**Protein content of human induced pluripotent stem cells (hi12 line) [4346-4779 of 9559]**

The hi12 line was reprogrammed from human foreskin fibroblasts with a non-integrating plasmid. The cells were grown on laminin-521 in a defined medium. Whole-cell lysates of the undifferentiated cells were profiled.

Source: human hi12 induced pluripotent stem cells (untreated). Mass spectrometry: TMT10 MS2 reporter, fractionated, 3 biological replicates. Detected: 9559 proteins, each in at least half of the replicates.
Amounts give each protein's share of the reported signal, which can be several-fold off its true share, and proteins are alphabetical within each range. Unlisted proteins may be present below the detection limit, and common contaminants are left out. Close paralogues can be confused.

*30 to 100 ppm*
AASDH (Beta-alanine-activating enzyme) [Q4L235]; ABCC4 (ATP-binding cassette sub-family C member 4) [O15439]; ABHD16A (Phosphatidylserine lipase ABHD16A) [O95870]; ABHD17B (Alpha/beta hydrolase domain-containing protein 17B) [Q5VST6]; ABR (Active breakpoint cluster region-related protein) [Q12979]; ACAD10 (Acyl-CoA dehydrogenase family member 10) [Q6JQN1]; ACAD11 (Acyl-CoA dehydrogenase family member 11) [Q709F0]; ACOT8 (Acyl-coenzyme A thioesterase 8) [O14734]; ADAM9 (Disintegrin and metalloproteinase domain-containing protein 9) [Q13443].
AFAP1 (Actin filament-associated protein 1) [Q8N556]; AGAP1 (Arf-GAP with GTPase, ANK repeat and PH domain-containing protein 1) [Q9UPQ3]; AGPAT4 (1-acyl-sn-glycerol-3-phosphate acyltransferase delta) [Q9NRZ5]; ALAS1 (5-aminolevulinate synthase, non-specific, mitochondrial) [P13196]; ALG5 (Dolichyl-phosphate beta-glucosyltransferase) [Q9Y673]; ALKBH4 (Alpha-ketoglutarate-dependent dioxygenase alkB homolog 4) [Q9NXW9]; ALKBH5 (RNA demethylase ALKBH5) [Q6P6C2]; ALKBH8 (tRNA (carboxymethyluridine(34)-5-O)-methyltransferase ALKBH8) [Q96BT7]; ANK1 (Ankyrin-1) [P16157].
ANO6 (Anoctamin-6) [Q4KMQ2]; AP1S2 (AP complex subunit sigma) [A6NH01]; AP3S1 (AP-3 complex subunit sigma-1) [Q92572]; APOBEC3C (DNA dC->dU-editing enzyme APOBEC-3C) [Q9NRW3]; APOL2 (Apolipoprotein L2) [Q9BQE5]; APOO (MICOS complex subunit MIC26) [Q9BUR5]; ARAF (Serine/threonine-protein kinase A-Raf) [P10398]; ARF6 (ADP-ribosylation factor 6) [P62330]; ARHGAP19 (Rho GTPase-activating protein 19) [Q14CB8].
ARHGEF11 (Rho guanine nucleotide exchange factor 11) [O15085]; ARID4A (AT-rich interactive domain-containing protein 4A) [P29374]; ARSB (Arylsulfatase B) [P15848]; ATL1 (Atlastin-1) [Q8WXF7]; ATP5F1E/ATP5F1EP2 (ATP synthase F(1) complex subunit epsilon, mitochondrial) [P56381]; ATP5MC3/ATP5MC1/ATP5MC2 (ATP synthase F(0) complex subunit C3, mitochondrial) [P48201]; ATP6V1G1 (V-type proton ATPase subunit G 1) [O75348]; ATXN3 (Ataxin-3) [P54252]; AUTS2 (Autism susceptibility gene 2 protein) [Q8WXX7].
BARD1 (BRCA1-associated RING domain protein 1) [Q99728]; BCKDK (Branched-chain alpha-ketoacid dehydrogenase kinase) [O14874]; BCL10 (B-cell lymphoma/leukemia 10) [O95999]; BRAF (Serine/threonine-protein kinase B-raf) [P15056]; BRPF1 (Peregrin) [P55201]; BRPF3 (Bromodomain and PHD finger-containing protein 3) [Q9ULD4]; BRSK2 (Serine/threonine-protein kinase BRSK2) [Q8IWQ3]; BTBD2 (BTB/POZ domain-containing protein 2) [Q9BX70]; C17orf75 (Protein Njmu-R1) [Q9HAS0].
C2orf69 (Mitochondrial protein C2orf69) [Q8N8R5]; CAAP1 (Caspase activity and apoptosis inhibitor 1) [Q9H8G2]; CADM4 (Cell adhesion molecule 4) [Q8NFZ8]; CALM3/CALM2/CALM1 (Calmodulin-3) [P0DP25]; CAMLG (Guided entry of tail-anchored proteins factor CAMLG) [P49069]; CAPN7 (Calpain-7) [Q9Y6W3]; CBLL1 (E3 ubiquitin-protein ligase Hakai) [Q75N03]; CC2D1B (Coiled-coil and C2 domain-containing protein 1B) [Q5T0F9]; CCDC137 (Coiled-coil domain-containing protein 137) [Q6PK04].
CCDC43 (Coiled-coil domain-containing protein 43) [Q96MW1]; CCDC71L (Coiled-coil domain-containing protein 71L) [Q8N9Z2]; CCDC77 (Coiled-coil domain-containing protein 77) [Q9BR77]; CCDC90B (Coiled-coil domain-containing protein 90B, mitochondrial) [Q9GZT6]; CCNH (Cyclin-H) [P51946]; CD109 (CD109 antigen) [Q6YHK3]; CD276 (CD276 antigen) [Q5ZPR3]; CD46 (Membrane cofactor protein) [P15529]; CD81 (CD81 antigen) [P60033].
CDC42BPG (Serine/threonine-protein kinase MRCK gamma) [Q6DT37]; CDC42EP4 (Cdc42 effector protein 4) [Q9H3Q1]; CDCA3 (Cell division cycle-associated protein 3) [Q99618]; CDK6 (Cyclin-dependent kinase 6) [Q00534]; CDO1 (Cysteine dioxygenase type 1) [Q16878]; CENPC (Centromere protein C) [Q03188]; CEP192 (Centrosomal protein of 192 kDa) [Q8TEP8]; CEP41 (Centrosomal protein of 41 kDa) [Q9BYV8]; CEP76 (Centrosomal protein of 76 kDa) [Q8TAP6].
CERS5 (Ceramide synthase 5) [Q8N5B7]; CHAC2 (Glutathione-specific gamma-glutamylcyclotransferase 2) [Q8WUX2]; CHPF (Chondroitin sulfate synthase 2) [Q8IZ52]; CHST14 (Carbohydrate sulfotransferase 14) [Q8NCH0]; CKS1B (Cyclin-dependent kinases regulatory subunit 1) [P61024]; CLPTM1L (Lipid scramblase CLPTM1L) [Q96KA5]; CNNM2 (Metal transporter CNNM2) [Q9H8M5]; CNTN1 (Contactin-1) [Q12860]; COA6 (Cytochrome c oxidase assembly factor 6 homolog) [Q5JTJ3].
COCH (Cochlin) [O43405]; COG8 (Conserved oligomeric Golgi complex subunit 8) [Q96MW5]; COMT (Catechol O-methyltransferase) [P21964]; COQ5 (2-methoxy-6-polyprenyl-1,4-benzoquinol methylase, mitochondrial) [Q5HYK3]; COX15 (Heme A synthase COX15) [Q7KZN9]; COX5A (Cytochrome c oxidase subunit 5A, mitochondrial) [P20674]; COX6B1 (Cytochrome c oxidase subunit 6B1) [P14854]; COX7A2 (Cytochrome c oxidase subunit 7A2, mitochondrial) [P14406]; COX7A2L (Cytochrome c oxidase subunit 7A2-like, mitochondrial) [O14548].
CPNE2 (Copine-2) [Q96FN4]; CPPED1 (Serine/threonine-protein phosphatase CPPED1) [Q9BRF8]; CYB5B (Cytochrome b5 type B) [O43169]; CYTH2 (Cytohesin-2) [Q99418]; DAB2IP (Disabled homolog 2-interacting protein) [Q5VWQ8]; DAGLB (Diacylglycerol lipase-beta) [Q8NCG7]; DBI (Acyl-CoA-binding protein) [P07108]; DDX49 (Probable ATP-dependent RNA helicase DDX49) [Q9Y6V7]; DDX59 (Probable ATP-dependent RNA helicase DDX59) [Q5T1V6].
DENND10/DENND10P1 (DENN domain-containing protein 10) [Q8TCE6]; DHRS11 (Dehydrogenase/reductase SDR family member 11) [Q6UWP2]; DNAJB14 (DnaJ homolog subfamily B member 14) [Q8TBM8]; DNAJB5 (DnaJ homolog subfamily B member 5) [O75953]; DOCK11 (Dedicator of cytokinesis protein 11) [Q5JSL3]; DPAGT1 (UDP-N-acetylglucosamine--dolichyl-phosphate N-acetylglucosaminephosphotransferase) [Q9H3H5]; DUS1L (tRNA-dihydrouridine(16/17) synthase [NAD(P)(+)]-like) [Q6P1R4]; DYM (Dymeclin) [Q7RTS9]; DYNLRB1 (Dynein light chain roadblock-type 1) [Q9NP97].
EAPP (E2F-associated phosphoprotein) [Q56P03]; EDIL3 (EGF-like repeat and discoidin I-like domain-containing protein 3) [O43854]; ELL (RNA polymerase II elongation factor ELL) [P55199]; ELP4 (Elongator complex protein 4) [Q96EB1]; EMC10 (ER membrane protein complex subunit 10) [Q5UCC4]; EMC4 (ER membrane protein complex subunit 4) [Q5J8M3]; ESS2 (Splicing factor ESS-2 homolog) [Q96DF8]; ETNK1 (Ethanolamine kinase 1) [Q9HBU6]; EXOSC5 (Exosome complex component RRP46) [Q9NQT4].
FAH (Fumarylacetoacetase) [P16930]; FAM114A1 (Protein NOXP20) [Q8IWE2]; FAM162A (Protein FAM162A) [Q96A26]; FAM234A (Protein FAM234A) [Q9H0X4]; FAM83F (Protein FAM83F) [Q8NEG4]; FAM91A1 (Protein FAM91A1) [Q658Y4]; FBN3 (Fibrillin-3) [Q75N90]; FBXL6 (F-box/LRR-repeat protein 6) [Q8N531]; FBXO11 (F-box only protein 11) [Q86XK2].
FBXO21 (F-box only protein 21) [O94952]; FBXO7 (F-box only protein 7) [Q9Y3I1]; FCF1 (rRNA-processing protein FCF1 homolog) [Q9Y324]; FCHO2 (F-BAR domain only protein 2) [Q0JRZ9]; FGF2 (Fibroblast growth factor 2) [P09038]; FGFR2 (Fibroblast growth factor receptor 2) [P21802]; FIS1 (Mitochondrial fission 1 protein) [Q9Y3D6]; FLCN (Folliculin) [Q8NFG4]; FOXK2 (Forkhead box protein K2) [Q01167].
FRA10AC1 (Protein FRA10AC1) [Q70Z53]; FTSJ1 (tRNA (cytidine(32)/guanosine(34)-2'-O)-methyltransferase) [Q9UET6]; FUCA1 (Tissue alpha-L-fucosidase) [P04066]; GALK2 (N-acetylgalactosamine kinase) [Q01415]; GATAD1 (GATA zinc finger domain-containing protein 1) [Q8WUU5]; GCSH (Glycine cleavage system H protein, mitochondrial) [P23434]; GDPD1 (Lysophospholipase D GDPD1) [Q8N9F7]; GGPS1 (Geranylgeranyl pyrophosphate synthase) [O95749]; GINS1 (DNA replication complex GINS protein PSF1) [Q14691].
GINS4 (DNA replication complex GINS protein SLD5) [Q9BRT9]; GLT8D1 (Glycosyltransferase 8 domain-containing protein 1) [Q68CQ7]; GM2A (Ganglioside GM2 activator) [P17900]; GNPNAT1 (Glucosamine 6-phosphate N-acetyltransferase) [Q96EK6]; GNPTAB (N-acetylglucosamine-1-phosphotransferase subunits alpha/beta) [Q3T906]; GOLPH3L (Golgi phosphoprotein 3-like) [Q9H4A5]; GOSR1 (Golgi SNAP receptor complex member 1) [E9PCW1]; GPC3 (Glypican-3) [P51654]; GRPR (Gastrin-releasing peptide receptor) [P30550].
GSDMD (Gasdermin-D) [P57764]; H1-0 (Histone H1.0) [P07305]; HAUS2 (HAUS augmin-like complex subunit 2) [Q9NVX0]; HDAC7 (Histone deacetylase 7) [Q8WUI4]; HECTD3 (E3 ubiquitin-protein ligase HECTD3) [Q5T447]; HIBADH (3-hydroxyisobutyrate dehydrogenase, mitochondrial) [P31937]; HIRIP3 (HIRA-interacting protein 3) [Q9BW71]; HMGA2 (High mobility group protein HMGI-C) [P52926]; HMOX1 (Heme oxygenase 1) [P09601].
HNMT (Histamine N-methyltransferase) [P50135]; HPS5 (BLOC-2 complex member HPS5) [Q9UPZ3]; IFT140 (Intraflagellar transport protein 140 homolog) [Q96RY7]; IGSF1 (Immunoglobulin superfamily member 1) [Q8N6C5]; IGSF3 (Immunoglobulin superfamily member 3) [O75054]; ILRUN (Protein ILRUN) [Q9H6K1]; IMP3 (U3 small nucleolar ribonucleoprotein protein IMP3) [Q9NV31]; IRS2 (Insulin receptor substrate 2) [Q9Y4H2]; ISCA1 (Iron-sulfur cluster assembly 1 homolog, mitochondrial) [Q9BUE6].
ISOC1 (Isochorismatase domain-containing protein 1) [Q96CN7]; ITGA3 (Integrin alpha-3) [P26006]; ITGA5 (Integrin alpha-5) [P08648]; ITPK1 (Inositol-tetrakisphosphate 1-kinase) [Q13572]; KANK2 (KN motif and ankyrin repeat domain-containing protein 2) [Q63ZY3]; KCTD15 (BTB/POZ domain-containing protein KCTD15) [Q96SI1]; KHDRBS3 (KH domain-containing, RNA-binding, signal transduction-associated protein 3) [O75525]; KIAA1143 (Uncharacterized protein KIAA1143) [Q96AT1]; KIAA2013 (Uncharacterized protein KIAA2013) [Q8IYS2].
KIF16B (Kinesin-like protein KIF16B) [Q96L93]; KIF3B (Kinesin-like protein KIF3B) [O15066]; KMT2C (Histone-lysine N-methyltransferase 2C) [Q8NEZ4]; LAMTOR2 (Ragulator complex protein LAMTOR2) [Q9Y2Q5]; LARGE2 (Xylosyl- and glucuronyltransferase LARGE2) [Q8N3Y3]; LGALS3 (Galectin-3) [P17931]; LGALSL (Galectin-related protein) [Q3ZCW2]; LHPP (Phospholysine phosphohistidine inorganic pyrophosphate phosphatase) [Q9H008]; LIPA (Lysosomal acid lipase/cholesteryl ester hydrolase) [P38571].
LLPH (Protein LLP homolog) [Q9BRT6]; LRCH4 (Leucine-rich repeat and calponin homology domain-containing protein 4) [O75427]; LRG1 (Leucine-rich alpha-2-glycoprotein) [P02750]; LRRFIP2 (Leucine-rich repeat flightless-interacting protein 2) [Q9Y608]; MAGED4 (Melanoma-associated antigen D4) [Q96JG8]; MAP3K2 (Mitogen-activated protein kinase kinase kinase 2) [Q9Y2U5]; MAPK6 (Mitogen-activated protein kinase 6) [Q16659]; MARK1 (Serine/threonine-protein kinase MARK1) [Q9P0L2]; MARS2 (Methionine--tRNA ligase, mitochondrial) [Q96GW9].
MAU2 (MAU2 chromatid cohesion factor homolog) [Q9Y6X3]; MBD1 (Methyl-CpG-binding domain protein 1) [Q9UIS9]; MBTD1 (MBT domain-containing protein 1) [Q05BQ5]; MCAT (Malonyl-CoA-acyl carrier protein transacylase, mitochondrial) [Q8IVS2]; MCC (Colorectal mutant cancer protein) [P23508]; MEAF6 (Chromatin modification-related protein MEAF6) [Q9HAF1]; MED15 (Mediator of RNA polymerase II transcription subunit 15) [Q96RN5]; MED30 (Mediator of RNA polymerase II transcription subunit 30) [Q96HR3]; MED8 (Mediator of RNA polymerase II transcription subunit 8) [Q96G25].
METTL26 (Methyltransferase-like 26) [Q96S19]; METTL5 (rRNA N(6)-adenosine-methyltransferase METTL5) [Q9NRN9]; MEX3A (RNA-binding protein MEX3A) [A1L020]; MGAT2 (Alpha-1,6-mannosyl-glycoprotein 2-beta-N-acetylglucosaminyltransferase) [Q10469]; MGMT (Methylated-DNA--protein-cysteine methyltransferase) [P16455]; MLF2 (Myeloid leukemia factor 2) [Q15773]; MMP2 (72 kDa type IV collagenase) [P08253]; MOCS3 (Adenylyltransferase and sulfurtransferase MOCS3) [O95396]; MPP7 (MAGUK p55 subfamily member 7) [Q5T2T1].
MRPL20 (Large ribosomal subunit protein bL20m) [Q9BYC9]; MRPL28 (Large ribosomal subunit protein bL28m) [Q13084]; MRPL43 (Large ribosomal subunit protein mL43) [Q8N983]; MRPS10 (Small ribosomal subunit protein uS10m) [P82664]; MRPS16 (Small ribosomal subunit protein bS16m) [Q9Y3D3]; MRPS18A (Large ribosomal subunit protein mL66) [Q9NVS2]; MRPS6 (Small ribosomal subunit protein bS6m) [P82932]; MRRF (Ribosome-recycling factor, mitochondrial) [Q96E11]; MSMO1 (Methylsterol monooxygenase 1) [Q15800].
MTCH2 (Mitochondrial carrier homolog 2) [Q9Y6C9]; MTERF4 (Transcription termination factor 4, mitochondrial) [Q7Z6M4]; MTIF3 (Translation initiation factor IF-3, mitochondrial) [Q9H2K0]; MTM1 (Myotubularin) [Q13496]; MTMR1 (Phosphatidylinositol-3-phosphate phosphatase MTMR1) [Q13613]; MTMR10 (Myotubularin-related protein 10) [Q9NXD2]; N4BP3 (NEDD4-binding protein 3) [O15049]; NAB2 (NGFI-A-binding protein 2) [Q15742]; NAGA (Alpha-N-acetylgalactosaminidase) [P17050].
NARS2 (Asparaginyl-tRNA synthetase) [Q96I59]; NCAM1 (Neural cell adhesion molecule 1) [P13591]; NDUFA13 (NADH dehydrogenase [ubiquinone] 1 alpha subcomplex subunit 13) [Q9P0J0]; NDUFAF1 (Complex I intermediate-associated protein 30, mitochondrial) [Q9Y375]; NEURL4 (Neuralized-like protein 4) [Q96JN8]; NHSL1 (NHS-like protein 1) [Q5SYE7]; NIPSNAP2 (Protein NipSnap homolog 2) [O75323]; NKIRAS2 (NF-kappa-B inhibitor-interacting Ras-like protein 2) [Q9NYR9]; NME4 (Nucleoside diphosphate kinase, mitochondrial) [O00746].
NME7 (Nucleoside diphosphate kinase homolog 7) [Q9Y5B8]; NOL9 (Polynucleotide 5'-hydroxyl-kinase NOL9) [Q5SY16]; NPAT (Protein NPAT) [Q14207]; NPTN (Neuroplastin) [Q9Y639]; NQO2 (Ribosyldihydronicotinamide dehydrogenase [quinone]) [P16083]; NRBP1 (Nuclear receptor-binding protein) [Q9UHY1]; NUP43 (Nucleoporin Nup43) [Q8NFH3]; OGDHL (2-oxoglutarate dehydrogenase-like, mitochondrial) [Q9ULD0]; ORM1 (Alpha-1-acid glycoprotein 1) [P02763].
OSBPL2 (Oxysterol-binding protein-related protein 2) [Q9H1P3]; OTX2 (Homeobox protein OTX2) [P32243]; OXR1 (Oxidation resistance protein 1) [Q8N573]; P3H2 (Prolyl 3-hydroxylase 2) [Q8IVL5]; PACSIN1 (Protein kinase C and casein kinase substrate in neurons protein 1) [Q9BY11]; PANK1 (Pantothenate kinase 1) [Q8TE04]; PARS2 (Probable proline--tRNA ligase, mitochondrial) [Q7L3T8]; PATJ (InaD-like protein) [Q8NI35]; PCLAF (PCNA-associated factor) [Q15004].
PCTP (Phosphatidylcholine transfer protein) [Q9UKL6]; PDCD2L (Programmed cell death protein 2-like) [Q9BRP1]; PDE4DIP (Myomegalin) [Q5VU43]; PDGFRB (Platelet-derived growth factor receptor beta) [P09619]; PDLIM4 (PDZ and LIM domain protein 4) [P50479]; PDP1 ([Pyruvate dehydrogenase [acetyl-transferring]]-phosphatase 1, mitochondrial) [Q9P0J1]; PDXK (Pyridoxal kinase) [O00764]; PDZD8 (PDZ domain-containing protein 8) [Q8NEN9]; PEG10 (Retrotransposon-derived protein PEG10) [Q86TG7].
PGGT1B (Geranylgeranyl transferase type-1 subunit beta) [P53609]; PHC1 (Polyhomeotic-like protein 1) [P78364]; PHF10 (PHD finger protein 10) [Q8WUB8]; PHF23 (PHD finger protein 23) [Q9BUL5]; PIH1D1 (PIH1 domain-containing protein 1) [Q9NWS0]; PIK3R2 (Phosphatidylinositol 3-kinase regulatory subunit beta) [O00459]; PJA2 (E3 ubiquitin-protein ligase Praja-2) [O43164]; PLBD1 (Phospholipase B-like 1) [Q6P4A8]; PLEKHA6 (Pleckstrin homology domain-containing family A member 6) [Q9Y2H5].
PNMA8A (Paraneoplastic antigen-like protein 8A) [Q86V59]; PNPO (Pyridoxine-5'-phosphate oxidase) [Q9NVS9]; POLG2 (DNA polymerase subunit gamma-2) [Q9UHN1]; POLI (DNA polymerase iota) [Q9UNA4]; POLR2L (DNA-directed RNA polymerases I, II, and III subunit RPABC5) [P62875]; PPOX (Protoporphyrinogen oxidase) [P50336]; PPP1R2/PPP1R2B (Protein phosphatase inhibitor 2) [P41236]; PPP1R9A (Neurabin-1) [Q9ULJ8]; PPP4R3B (Serine/threonine-protein phosphatase 4 regulatory subunit 3B) [Q5MIZ7].
PREB (Guanine nucleotide-exchange factor SEC12) [Q9HCU5]; PRKAG1 (5'-AMP-activated protein kinase subunit gamma-1) [P54619]; PRKRIP1 (PRKR-interacting protein 1) [Q9H875]; PRMT9 (Protein arginine N-methyltransferase 9) [Q6P2P2]; PRR36 (Proline-rich protein 36) [Q9H6K5]; PSD3 (PH and SEC7 domain-containing protein 3) [Q9NYI0]; PSMF1 (Proteasome inhibitor PI31 subunit) [Q92530]; PSRC1 (Proline/serine-rich coiled-coil protein 1) [Q6PGN9]; PSTPIP2 (Proline-serine-threonine phosphatase-interacting protein 2) [Q9H939].
PTAR1 (Protein prenyltransferase alpha subunit repeat-containing protein 1) [Q7Z6K3]; PTBP3 (Polypyrimidine tract-binding protein 3) [O95758]; PTGIS (Prostacyclin synthase) [Q16647]; PTP4A2 (Protein tyrosine phosphatase type IVA 2) [Q12974]; PXYLP1 (2-phosphoxylose phosphatase 1) [Q8TE99]; RAB31 (Ras-related protein Rab-31) [Q13636]; RAB33B (Ras-related protein Rab-33B) [Q9H082]; RAB4A (Ras-related protein Rab-4A) [P20338]; RABL3 (Rab-like protein 3) [Q5HYI8].
RAD17 (Cell cycle checkpoint protein RAD17) [O75943]; RAD51 (DNA repair protein RAD51 homolog 1) [Q06609]; RANBP10 (Ran-binding protein 10) [Q6VN20]; RAPGEF2 (Rap guanine nucleotide exchange factor 2) [Q9Y4G8]; RBM24/RBM38 (RNA-binding protein 24) [Q9BX46]; RBMX2 (RNA-binding motif protein, X-linked 2) [Q9Y388]; RBSN (Rabenosyn-5) [Q9H1K0]; RC3H1 (Roquin-1) [Q5TC82]; RCOR3 (REST corepressor 3) [Q9P2K3].
RECQL4 (ATP-dependent DNA helicase Q4) [O94761]; RFX1 (MHC class II regulatory factor RFX1) [P22670]; RIOX2 (Ribosomal oxygenase 2) [Q8IUF8]; RMDN1 (Regulator of microtubule dynamics protein 1) [Q96DB5]; RMI1 (RecQ-mediated genome instability protein 1) [Q9H9A7]; RMND5A (E3 ubiquitin-protein transferase RMND5A) [Q9H871]; RNF34 (E3 ubiquitin-protein ligase RNF34) [Q969K3]; RP2 (Protein XRP2) [O75695]; RPP30 (Ribonuclease P protein subunit p30) [P78346].
RPUSD3 (Mitochondrial mRNA pseudouridine synthase RPUSD3) [Q6P087]; RSBN1 (Lysine-specific demethylase 9) [Q5VWQ0]; RTCA (RNA 3'-terminal phosphate cyclase) [O00442]; RTTN (Rotatin) [Q86VV8]; RWDD1 (RWD domain-containing protein 1) [Q9H446]; RYBP (RING1 and YY1-binding protein) [Q8N488]; SAP30 (Histone deacetylase complex subunit SAP30) [O75446]; SBF1 (Myotubularin-related protein 5) [O95248]; SC5D (Lathosterol oxidase) [O75845].
SCAMP3 (Secretory carrier-associated membrane protein 3) [O14828]; SELENON (Selenoprotein N) [Q9NZV5]; SERPING1 (Plasma protease C1 inhibitor) [P05155]; SETD6 (N-lysine methyltransferase SETD6) [Q8TBK2]; SF3B4 (Splicing factor 3B subunit 4) [Q15427]; SFRP1 (Secreted frizzled-related protein 1) [Q8N474]; SGF29 (SAGA-associated factor 29) [Q96ES7]; SH3GLB1 (Endophilin-B1) [Q9Y371]; SH3KBP1 (SH3 domain-containing kinase-binding protein 1) [Q96B97].
SHOC2 (Leucine-rich repeat protein SHOC-2) [Q9UQ13]; SHPRH (E3 ubiquitin-protein ligase SHPRH) [Q149N8]; SLC39A7 (Zinc transporter SLC39A7) [Q92504]; SLC4A2 (Anion exchange protein 2) [P04920]; SLX9 (Ribosome biogenesis protein SLX9 homolog) [Q9NSI2]; SMG5 (Nonsense-mediated mRNA decay factor SMG5) [Q9UPR3]; SMG9 (Nonsense-mediated mRNA decay factor SMG9) [Q9H0W8]; SNRNP27 (U4/U6.U5 small nuclear ribonucleoprotein 27 kDa protein) [Q8WVK2]; SNRPC (U1 small nuclear ribonucleoprotein C) [P09234].
SNRPF (Small nuclear ribonucleoprotein F) [P62306]; SNUPN (Snurportin-1) [O95149]; SNX30 (Sorting nexin-30) [Q5VWJ9]; SORBS2 (Sorbin and SH3 domain containing 2) [H7BXR3]; SOS1 (Son of sevenless homolog 1) [Q07889]; SOX13 (Transcription factor SOX-13) [Q9UN79]; SPARC (SPARC) [P09486]; SPINT2 (Kunitz-type protease inhibitor 2) [O43291]; STX6 (Syntaxin-6) [O43752].
STXBP6 (Syntaxin-binding protein 6) [Q8NFX7]; SUMO2 (Small ubiquitin-related modifier 2) [P61956]; SUPT4H1 (Transcription elongation factor SPT4) [P63272]; SURF1 (Surfeit locus protein 1) [Q15526]; SUV39H1 (Histone-lysine N-methyltransferase SUV39H1) [O43463]; SYF2 (Pre-mRNA-splicing factor SYF2) [O95926]; SYN1 (Synapsin-1) [P17600]; SYNJ2 (Synaptojanin-2) [O15056]; TAF3 (Transcription initiation factor TFIID subunit 3) [Q5VWG9].
TAMM41 (Phosphatidate cytidylyltransferase, mitochondrial) [Q96BW9]; TAX1BP3 (Tax1-binding protein 3) [O14907]; TBC1D22B (TBC1 domain family member 22B) [Q9NU19]; TBC1D2B (TBC1 domain family member 2B) [Q9UPU7]; TCF4 (Transcription factor 4) [P15884]; TCF7L2 (Transcription factor 7 like 2) [A0A0A0MTL7]; TFCP2 (Alpha-globin transcription factor CP2) [Q12800]; TIA1 (Cytotoxic granule associated RNA binding protein TIA1) [P31483]; TMEM11 (Transmembrane protein 11, mitochondrial) [P17152].
TMEM131 (Transmembrane protein 131) [Q92545]; TMEM230 (Transmembrane protein 230) [Q96A57]; TOM1L1 (TOM1-like protein 1) [O75674]; TOP3B (DNA topoisomerase 3-beta-1) [O95985]; TOR1A (Torsin-1A) [O14656]; TOR3A (Torsin-3A) [Q9H497]; TRABD (TraB domain-containing protein) [Q9H4I3]; TRAPPC1 (Trafficking protein particle complex subunit 1) [Q9Y5R8]; TRAPPC2L (Trafficking protein particle complex subunit 2-like protein) [Q9UL33].
TRAPPC4 (Trafficking protein particle complex subunit 4) [Q9Y296]; TRERF1 (Transcriptional-regulating factor 1) [Q96PN7]; TRIM22 (E3 ubiquitin-protein ligase TRIM22) [Q8IYM9]; TRIM27 (Zinc finger protein RFP) [P14373]; TRIM56 (E3 ubiquitin-protein ligase TRIM56) [Q9BRZ2]; TRIM65 (E3 ubiquitin-protein ligase TRIM65) [Q6PJ69]; TRIT1 (tRNA dimethylallyltransferase) [Q9H3H1]; TRMT11 (tRNA (guanine(10)-N(2))-methyltransferase TRMT11) [Q7Z4G4]; TRMT112 (Multifunctional methyltransferase subunit TRM112-like protein) [Q9UI30].
TTC21B (Tetratricopeptide repeat protein 21B) [Q7Z4L5]; TTC33 (Tetratricopeptide repeat protein 33) [Q6PID6]; TTC9 (Tetratricopeptide repeat protein 9A) [Q92623]; TTI2 (TELO2-interacting protein 2) [Q6NXR4]; TUBB4A (Tubulin beta-4A chain) [P04350]; UBR3 (E3 ubiquitin-protein ligase UBR3) [Q6ZT12]; UBXN6 (UBX domain-containing protein 6) [Q9BZV1]; UNK (RING finger protein unkempt homolog) [Q9C0B0]; UQCC2 (Ubiquinol-cytochrome c reductase complex assembly factor 2) [Q9BRT2].
UQCR10 (Cytochrome b-c1 complex subunit 9) [Q9UDW1]; UQCRH/UQCRHL (Cytochrome b-c1 complex subunit 6, mitochondrial) [P07919]; USP33 (Ubiquitin carboxyl-terminal hydrolase 33) [Q8TEY7]; USP37 (Ubiquitin carboxyl-terminal hydrolase 37) [Q86T82]; USP44 (Ubiquitin carboxyl-terminal hydrolase 44) [Q9H0E7]; VEZT (Vezatin) [Q9HBM0]; WASH3P/WASH2P/WASHC1/… (Putative WAS protein family homolog 3) [C4AMC7]; WBP4 (WW domain-binding protein 4) [O75554]; WDR45 (WD repeat domain phosphoinositide-interacting protein 4) [Q9Y484].
XPO6 (Exportin-6) [Q96QU8]; XPR1 (Solute carrier family 53 member 1) [Q9UBH6]; YEATS2 (YEATS domain-containing protein 2) [Q9ULM3]; ZBED5 (Zinc finger BED domain-containing protein 5) [Q49AG3]; ZC3H8 (Zinc finger CCCH domain-containing protein 8) [Q8N5P1]; ZCCHC7 (Zinc finger CCHC domain-containing protein 7) [Q8N3Z6]; ZDHHC13 (Palmitoyltransferase ZDHHC13) [Q8IUH4]; ZDHHC17 (Palmitoyltransferase ZDHHC17) [Q8IUH5]; ZFAND6 (AN1-type zinc finger protein 6) [Q6FIF0].
ZFP36L1 (mRNA decay activator protein ZFP36L1) [Q07352]; ZMYND11 (Zinc finger MYND domain-containing protein 11) [Q15326]; ZNF219 (Zinc finger protein 219) [Q9P2Y4]; ZNF280C (Zinc finger protein 280C) [Q8ND82]; ZNF507 (Zinc finger protein 507) [Q8TCN5]; ZNF574 (Zinc finger protein 574) [Q6ZN55]; ZNF761 (Zinc finger protein 761) [Q86XN6]; ZNF770 (Zinc finger protein 770) [Q6IQ21]; ZNF90 (Zinc finger protein 90) [Q03938].
ZNF91 (Zinc finger protein 91) [Q05481]; ZNFX1 (NFX1-type zinc finger-containing protein 1) [Q9P2E3].